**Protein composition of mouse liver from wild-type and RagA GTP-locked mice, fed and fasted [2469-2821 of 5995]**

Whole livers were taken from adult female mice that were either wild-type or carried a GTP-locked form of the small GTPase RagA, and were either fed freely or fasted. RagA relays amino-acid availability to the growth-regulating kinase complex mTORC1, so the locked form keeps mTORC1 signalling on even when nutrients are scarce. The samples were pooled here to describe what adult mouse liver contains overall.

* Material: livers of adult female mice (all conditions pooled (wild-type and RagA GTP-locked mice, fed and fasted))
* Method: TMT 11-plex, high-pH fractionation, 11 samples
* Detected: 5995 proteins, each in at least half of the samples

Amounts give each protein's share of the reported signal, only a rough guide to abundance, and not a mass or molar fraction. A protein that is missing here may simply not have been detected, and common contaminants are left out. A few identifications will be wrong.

gene_name	description	abundance (ppm)
Tubb6	Tubulin beta-6 chain	89
Sbf1	Myotubularin-related protein 5	89
Swap70	Switch-associated protein 70	89
Mat2b	Methionine adenosyltransferase 2 subunit beta	89
Acot9/Acot10	Acyl-coenzyme A thioesterase 9, mitochondrial	88
Gdap2	Ganglioside-induced differentiation-associated protein 2	88
Sf1	Splicing factor 1	88
Phpt1	14 kDa phosphohistidine phosphatase	88
Txlna	Alpha-taxilin	88
Nudt2	Bis(5'-nucleosyl)-tetraphosphatase [asymmetrical]	88
Actr1a	Alpha-centractin	88
Pdcd5	Programmed cell death protein 5	88
Rad23a	UV excision repair protein RAD23 homolog A	88
Vps33a	Vacuolar protein sorting-associated protein 33A	88
Map2k2	Dual specificity mitogen-activated protein kinase kinase 2	88
Cog3	Conserved oligomeric Golgi complex subunit 3	88
Nup54	Nuclear pore complex protein Nup54	88
Hypk	Huntingtin-interacting protein K	88
Angptl3	Angiopoietin-related protein 3	88
Gtpbp4	GTP-binding protein 4	88
Bub3	Mitotic checkpoint protein BUB3	88
Rabggtb	Geranylgeranyl transferase type-2 subunit beta	88
Ilvbl	2-hydroxyacyl-CoA lyase 2	88
Ndufs5	NADH dehydrogenase [ubiquinone] iron-sulfur protein 5	88
Aldoc	Fructose-bisphosphate aldolase C	87
Nnmt	Nicotinamide N-methyltransferase	87
Tdrd7	Tudor domain-containing protein 7	87
Hpcal1/Hpca	Hippocalcin-like protein 1	87
Cmtr1	Cap-specific mRNA (nucleoside-2'-O-)-methyltransferase 1	87
Fcho2	F-BAR domain only protein 2	87
Maip1	m-AAA protease-interacting protein 1, mitochondrial	87
Luzp1	Leucine zipper protein 1	87
G6pc1	Glucose-6-phosphatase catalytic subunit 1	87
Pcbd2	Pterin-4-alpha-carbinolamine dehydratase 2	87
Abhd2	Monoacylglycerol lipase ABHD2	87
Gopc	Golgi-associated PDZ and coiled-coil motif-containing protein	87
Dcakd	Dephospho-CoA kinase domain-containing protein	87
Nme3	Nucleoside diphosphate kinase 3	87
Exoc5	Exocyst complex component 5	87
Fip1l1	Pre-mRNA 3'-end-processing factor FIP1	87
Hars2	Histidine--tRNA ligase, mitochondrial	87
Fxn	Frataxin, mitochondrial	87
Tm7sf2	Delta(14)-sterol reductase TM7SF2	87
St3gal5	Lactosylceramide alpha-2,3-sialyltransferase	87
Emc8	ER membrane protein complex subunit 8	87
Dpm1	Dolichol-phosphate mannosyltransferase subunit 1	87
Oxsr1	Serine/threonine-protein kinase OSR1	87
Agfg2	Arf-GAP domain and FG repeat-containing protein 2	87
Gosr1	Golgi SNAP receptor complex member 1	87
Edc4	Enhancer of mRNA-decapping protein 4	87
Pgls	6-phosphogluconolactonase	87
Etnk2	Ethanolamine kinase 2	87
Dock7	Dedicator of cytokinesis protein 7	86
Cd47	Leukocyte surface antigen CD47	86
Sf3b4	Splicing factor 3B subunit 4	86
Rap1a	Ras-related protein Rap-1A	86
Fdft1	Squalene synthase	86
Man2c1	Alpha-mannosidase 2C1	86
Dab2	Disabled homolog 2	86
Hsd3b7	3 beta-hydroxysteroid dehydrogenase type 7	86
Rexo2	Oligoribonuclease, mitochondrial	86
Dnajc1	DnaJ homolog subfamily C member 1	86
Pkp4	Plakophilin-4	86
Gnpat	Dihydroxyacetone phosphate acyltransferase	86
Mcee	Methylmalonyl-CoA epimerase, mitochondrial	86
Safb2	Scaffold attachment factor B2	86
Snf8	Vacuolar-sorting protein SNF8	86
Cdh5	Cadherin-5	86
Dnajc25	DnaJ homolog subfamily C member 25	86
C1s1	Complement C1s-1 subcomponent	86
Tap1	Antigen peptide transporter 1	85
Sh3bgrl3	SH3 domain-binding glutamic acid-rich-like protein 3	85
Gga1	ADP-ribosylation factor-binding protein GGA1	85
Epb42	Protein 4.2	85
Ctss	Cathepsin S	85
Coq7	NADPH-dependent 3-demethoxyubiquinone 3-hydroxylase, mitochondrial	85
Abcg5	ATP-binding cassette sub-family G member 5	85
Appl1	DCC-interacting protein 13-alpha	85
Eloa	Elongin-A	85
Lgalsl	Galectin-related protein	85
Mtpap	Poly(A) RNA polymerase, mitochondrial	85
Pelo	Protein pelota homolog	85
Gatad2a	Transcriptional repressor p66 alpha	85
Epb41l5	Band 4.1-like protein 5	85
Ppp2r5a	Serine/threonine-protein phosphatase 2A 56 kDa regulatory subunit alpha isoform	85
Sdc1	Syndecan-1	85
Ces3b	Carboxylesterase 3B	85
Bmp2k	BMP-2-inducible protein kinase	84
Zbtb8os	Protein archease	84
Mrpl4	Large ribosomal subunit protein uL4m	84
Cdc42ep4	Cdc42 effector protein 4	84
Glg1	Golgi apparatus protein 1	84
Tfip11	Tuftelin-interacting protein 11	84
Cdipt	CDP-diacylglycerol--inositol 3-phosphatidyltransferase	84
Yap1	Transcriptional coactivator YAP1	84
Mapk3	Mitogen-activated protein kinase 3	84
Gid8	Glucose-induced degradation protein 8 homolog	84
Supv3l1	ATP-dependent RNA helicase SUPV3L1, mitochondrial	84
Nars2	Asparaginyl-tRNA synthetase	84
Tvp23b	Golgi apparatus membrane protein TVP23 homolog B	84
Mrpl58	Large ribosomal subunit protein mL62	84
Glce	D-glucuronyl C5-epimerase	84
Ndufa8	NADH dehydrogenase [ubiquinone] 1 alpha subcomplex subunit 8	84
U2af2	Splicing factor U2AF 65 kDa subunit	84
Srsf6	Serine/arginine-rich splicing factor 6	84
Edf1	Endothelial differentiation-related factor 1	83
Eml2	Echinoderm microtubule-associated protein-like 2	83
Ankrd28	Serine/threonine-protein phosphatase 6 regulatory ankyrin repeat subunit A	83
Itpa	Inosine triphosphate pyrophosphatase	83
Arid1a	AT-rich interactive domain-containing protein 1A	83
Abhd16a	Phosphatidylserine lipase ABHD16A	83
Adck1	AarF domain-containing protein kinase 1	83
Spart	Spartin	83
Serpinb8	Serpin B8	83
Rnf14	E3 ubiquitin-protein ligase RNF14	83
Spryd7	SPRY domain-containing protein 7	83
Ptprk	Receptor-type tyrosine-protein phosphatase kappa	83
Trappc2l	Trafficking protein particle complex subunit 2-like protein	83
Papss1	Bifunctional 3'-phosphoadenosine 5'-phosphosulfate synthase 1	83
Tiprl	TIP41-like protein	83
Xab2	Pre-mRNA-splicing factor SYF1	82
Ube2z	Ubiquitin-conjugating enzyme E2 Z	82
Tmx1	Thioredoxin-related transmembrane protein 1	82
Eif2d	Eukaryotic translation initiation factor 2D	82
Ctsz	Cathepsin Z	82
Trabd	TraB domain-containing protein	82
Fam234a	Protein FAM234A	82
Mrpl44	Large ribosomal subunit protein mL44	82
Pip4k2a	Phosphatidylinositol 5-phosphate 4-kinase type-2 alpha	82
Plekha7	Pleckstrin homology domain-containing family A member 7	82
Phactr4	Phosphatase and actin regulator 4	82
Nif3l1	NIF3-like protein 1	82
Lims1	LIM and senescent cell antigen-like-containing domain protein 1	82
Pla2g15	Lysosomal phospholipase A and acyltransferase	82
Cnn2	Calponin-2	82
Wdr26	WD repeat-containing protein 26	82
Rrp12	RRP12-like protein	82
Mrps34	Small ribosomal subunit protein mS34	81
Tor1a	Torsin-1A	81
Ptpmt1	Phosphatidylglycerophosphatase and protein-tyrosine phosphatase 1	81
Gpat4	Glycerol-3-phosphate acyltransferase 4	81
Hmgb2	High mobility group protein B2	81
Tapbpl	Tapasin-related protein	81
Ubr3	E3 ubiquitin-protein ligase UBR3	81
Pex26	Peroxisome assembly protein 26	81
Slc25a45	Solute carrier family 25 member 45	81
Ngp	Neutrophilic granule protein	81
Txlng	Gamma-taxilin	81
Ubfd1	Ubiquitin domain-containing protein UBFD1	81
F13a1	Coagulation factor XIII A chain	81
Pfdn1	Prefoldin subunit 1	81
Numb	Protein numb homolog	81
Cpn1	Carboxypeptidase N catalytic chain	81
Fhit	Bis(5'-adenosyl)-triphosphatase	81
Strn	Striatin	81
Ddrgk1	DDRGK domain-containing protein 1	81
Vps4b	Vacuolar protein sorting-associated protein 4B	81
H1-5	Histone H1.5	81
Prpf31	U4/U6 small nuclear ribonucleoprotein Prp31	81
Pon2	Serum paraoxonase/arylesterase 2	81
Ctsf	Cathepsin F	81
Mrpl15	Large ribosomal subunit protein uL15m	81
Plcb1	1-phosphatidylinositol 4,5-bisphosphate phosphodiesterase beta-1	81
Tmem38b	Trimeric intracellular cation channel type B	81
Nostrin	Nostrin	81
Nup107	Nuclear pore complex protein Nup107	81
Fam114a1	Protein Noxp20	81
Ppp1r12c	Protein phosphatase 1 regulatory subunit 12C	81
Lyar	Cell growth-regulating nucleolar protein	81
Thyn1	Thymocyte nuclear protein 1	81
Cavin1	Caveolae-associated protein 1	81
Gbp3	Guanylate-binding protein 3	80
Slc25a46	Mitochondrial outer membrane protein SLC25A46	80
Shroom2	Protein Shroom2	80
Lancl2	LanC-like protein 2	80
Rrm1	Ribonucleoside-diphosphate reductase large subunit	80
Rnf40	E3 ubiquitin-protein ligase BRE1B	80
Ppp2r1b	Serine/threonine-protein phosphatase 2A 65 kDa regulatory subunit A beta isoform	80
Mrps26	Small ribosomal subunit protein mS26	80
Tmem205	Transmembrane protein 205	80
Hspa14	Heat shock 70 kDa protein 14	80
S100a9	Protein S100-A9	80
Mrpl47	Large ribosomal subunit protein uL29m	80
Gga2	ADP-ribosylation factor-binding protein GGA2	80
Ilf3	Interleukin enhancer-binding factor 3	79
Acyp1	Acylphosphatase-1	79
Nlrx1	NLR family member X1	79
Magt1	Dolichyl-diphosphooligosaccharide--protein glycosyltransferase subunit MAGT1	79
Ighg1	Ig gamma-1 chain C region secreted form	79
Ubr5	E3 ubiquitin-protein ligase UBR5	79
Ivns1abp	Influenza virus NS1A-binding protein homolog	79
Vrk1	Serine/threonine-protein kinase VRK1	79
Gfpt1	Glutamine--fructose-6-phosphate aminotransferase [isomerizing] 1	79
Trappc9	Trafficking protein particle complex subunit 9	79
Slco2b1	Solute carrier organic anion transporter family member 2B1	79
Ppp6c	Serine/threonine-protein phosphatase 6 catalytic subunit	79
Psmd9	26S proteasome non-ATPase regulatory subunit 9	79
Camk1	Calcium/calmodulin-dependent protein kinase type 1	79
Dnajc21	DnaJ homolog subfamily C member 21	79
Luc7l3	Luc7-like protein 3	79
Alkbh3	Alpha-ketoglutarate-dependent dioxygenase alkB homolog 3	78
Prp4k	Serine/threonine-protein kinase PRP4 homolog	78
Hsdl1	Inactive hydroxysteroid dehydrogenase-like protein 1	78
Actr1b	Beta-centractin	78
Capg	Macrophage-capping protein	78
Slc25a44	Solute carrier family 25 member 44	78
Galk2	N-acetylgalactosamine kinase	78
Nfu1	NFU1 iron-sulfur cluster scaffold homolog, mitochondrial	78
Atg4b	Cysteine protease ATG4B	78
Ltf	Lactotransferrin	78
Snrpa	U1 small nuclear ribonucleoprotein A	78
Dtd2	D-aminoacyl-tRNA deacylase 2	78
Znf598	E3 ubiquitin-protein ligase ZNF598	78
F2	Prothrombin	78
Mocs3	Adenylyltransferase and sulfurtransferase MOCS3	78
Dcun1d1	DCN1-like protein 1	78
Fmr1	Fragile X messenger ribonucleoprotein 1	78
Bsdc1	BSD domain-containing protein 1	78
Cdk9	Cyclin-dependent kinase 9	78
Eipr1	EARP and GARP complex-interacting protein 1	78
Mocs2	Molybdopterin synthase catalytic subunit	78
Mrpl3	Large ribosomal subunit protein uL3m	78
Tom1	Target of Myb1 membrane trafficking protein	78
Rin3	Ras and Rab interactor 3	78
Aasdhppt	L-aminoadipate-semialdehyde dehydrogenase-phosphopantetheinyl transferase	78
Trappc4	Trafficking protein particle complex subunit 4	77
Lzic	Protein LZIC	77
Sec11a	Signal peptidase complex catalytic subunit SEC11A	77
Ppm1l	Protein phosphatase 1L	77
Lpcat3	Lysophospholipid acyltransferase 5	77
Nub1	NEDD8 ultimate buster 1	77
Rcn1	Reticulocalbin-1	77
Arfgap3	ADP-ribosylation factor GTPase-activating protein 3	77
Gtpbp1	GTP-binding protein 1	77
Brap	BRCA1-associated protein	77
Wbp11	WW domain-binding protein 11	77
Rabgap1l	Rab GTPase-activating protein 1-like	77
Nop2	28S rRNA (cytosine-C(5))-methyltransferase	77
Colgalt1	Procollagen galactosyltransferase 1	77
Hspa13	Heat shock 70 kDa protein 13	77
Raver1	Ribonucleoprotein PTB-binding 1	77
Miga2	Mitoguardin 2	77
Gpx4	Phospholipid hydroperoxide glutathione peroxidase GPX4	77
Itgb2	Integrin beta-2	77
Eif2b4	Translation initiation factor eIF2B subunit delta	76
Ube4b	Ubiquitin conjugation factor E4 B	76
Ankrd17	Ankyrin repeat domain-containing protein 17	76
Hspb8	Heat shock protein beta-8	76
Fam98a	Protein FAM98A	76
Ubxn6	UBX domain-containing protein 6	76
Prmt1	Protein arginine N-methyltransferase 1	76
Tm9sf4	Transmembrane 9 superfamily member 4	76
Nadk	NAD kinase	76
Rpl27a	Large ribosomal subunit protein uL15	76
Met	Hepatocyte growth factor receptor	76
Mycbp	c-Myc-binding protein	76
Nudt4	Diphosphoinositol polyphosphate phosphohydrolase 2	76
Dhrs3	Short-chain dehydrogenase/reductase 3	76
C2cd2l	Phospholipid transfer protein C2CD2L	76
Ahcyl1	S-adenosylhomocysteine hydrolase-like protein 1	76
Mboat7	Membrane-bound acylglycerophosphatidylinositol O-acyltransferase MBOAT7	76
Pfdn6	Prefoldin subunit 6	76
Ifi211/Ifi205a	Interferon-activable protein 211	76
Exosc10	Exosome complex component 10	76
Apoo	MICOS complex subunit Mic26	76
Parp12	Protein mono-ADP-ribosyltransferase PARP12	76
Tapt1	Transmembrane anterior posterior transformation protein 1	76
Rmc1	Regulator of MON1-CCZ1 complex	76
Tpm1	Tropomyosin alpha-1 chain	76
Parl	Presenilin-associated rhomboid-like protein, mitochondrial	75
Bin2	Bridging integrator 2	75
Inpp5f	Phosphatidylinositide phosphatase SAC2	75
Rusf1	RUS family member 1	75
Ilf2	Interleukin enhancer-binding factor 2	75
Usp16	Ubiquitin carboxyl-terminal hydrolase 16	75
Kctd12	BTB/POZ domain-containing protein KCTD12	75
Casp7	Caspase-7	75
Cyp7a1	Cytochrome P450 7A1	75
Lclat1	Lysocardiolipin acyltransferase 1	75
Mmgt1	ER membrane protein complex subunit 5	75
Dhodh	Dihydroorotate dehydrogenase (quinone), mitochondrial	75
Rab35	Ras-related protein Rab-35	75
Armt1	Damage-control phosphatase ARMT1	75
Thrsp	Thyroid hormone-inducible hepatic protein	75
Abcc9	ATP-binding cassette sub-family C member 9	75
Mapk14	Mitogen-activated protein kinase 14	75
Itm2b	Integral membrane protein 2B	75
Pin4	Peptidyl-prolyl cis-trans isomerase NIMA-interacting 4	75
Aifm2	Ferroptosis suppressor protein 1	75
Ppfibp1	Liprin-beta-1	75
Rpap3	RNA polymerase II-associated protein 3	75
Srp14	Signal recognition particle 14 kDa protein	75
Morf4l1	Mortality factor 4-like protein 1	75
Acap2	Arf-GAP with coiled-coil, ANK repeat and PH domain-containing protein 2	74
Rabep2	Rab GTPase-binding effector protein 2	74
Atp2b4	Plasma membrane calcium-transporting ATPase 4	74
Tor1b	Torsin-1B	74
Arhgap12	Rho GTPase-activating protein 12	74
Sfxn3	Sideroflexin-3	74
Vasp	Vasodilator-stimulated phosphoprotein	74
Srsf3	Serine/arginine-rich splicing factor 3	74
Tagln	Transgelin	74
Cpsf2	Cleavage and polyadenylation specificity factor subunit 2	74
Atp2b1	Plasma membrane calcium-transporting ATPase 1	74
Nck1	SH2/SH3 adapter protein Nck1	74
Dusp3	Dual specificity protein phosphatase 3	74
Rprd1b	Regulation of nuclear pre-mRNA domain-containing protein 1B	74
Naa25	N-alpha-acetyltransferase 25, NatB auxiliary subunit	74
Nasp	Nuclear autoantigenic sperm protein	74
Slc38a3	Sodium-coupled neutral amino acid transporter 3	74
Adrm1	Proteasomal ubiquitin receptor ADRM1	74
Aimp2	Aminoacyl tRNA synthase complex-interacting multifunctional protein 2	74
Ndufaf7	Protein arginine methyltransferase NDUFAF7, mitochondrial	74
A1bg	Alpha-1B-glycoprotein	74
Timm21	Mitochondrial import inner membrane translocase subunit Tim21	73
Rpl38	Large ribosomal subunit protein eL38	73
Mgmt	Methylated-DNA--protein-cysteine methyltransferase	73
Dcn	Decorin	73
Tpm2	Tropomyosin beta chain	73
Acsl3	Fatty acid CoA ligase Acsl3	73
Bltp3b	Bridge-like lipid transfer protein family member 3B	73
Vwf	von Willebrand factor	73
Grb7	Growth factor receptor-bound protein 7	73
H2-Q10	H-2 class I histocompatibility antigen, Q10 alpha chain	73
Habp4	Intracellular hyaluronan-binding protein 4	73
Stx8	Syntaxin-8	73
Snx12	Sorting nexin-12	73
Rnf123	E3 ubiquitin-protein ligase RNF123	73
Pdzd8	PDZ domain-containing protein 8	73
Rmnd5a	E3 ubiquitin-protein ligase RMND5A	73
Pisd	Phosphatidylserine decarboxylase proenzyme, mitochondrial	73
Las1l	Ribosomal biogenesis protein LAS1L	73
Heatr5b	HEAT repeat-containing protein 5B	73
Ankle2	Ankyrin repeat and LEM domain-containing protein 2	73
Pex11a	Peroxisomal membrane protein 11A	73
Hnrnph1	Heterogeneous nuclear ribonucleoprotein H	73
Tns3	Tensin-3	72
Pef1	Peflin	72
Chmp2b	Charged multivesicular body protein 2b	72
Fnbp1	Formin-binding protein 1	72
Brox	BRO1 domain-containing protein BROX	72
Adprs	ADP-ribosylhydrolase ARH3	72
Ccz1	Vacuolar fusion protein CCZ1 homolog	72
Slc16a10	Monocarboxylate transporter 10	72
Cog1	Conserved oligomeric Golgi complex subunit 1	72
Zng1	Zinc-regulated GTPase metalloprotein activator 1	72
Cog4	Conserved oligomeric Golgi complex subunit 4	72
Babam1	BRISC and BRCA1-A complex member 1	72
Thumpd1	THUMP domain-containing protein 1	72
Atox1	Copper transport protein ATOX1	72
Ppif	Peptidyl-prolyl cis-trans isomerase F, mitochondrial	72
Gjb1	Gap junction beta-1 protein	72
Stk24	Serine/threonine-protein kinase 24	72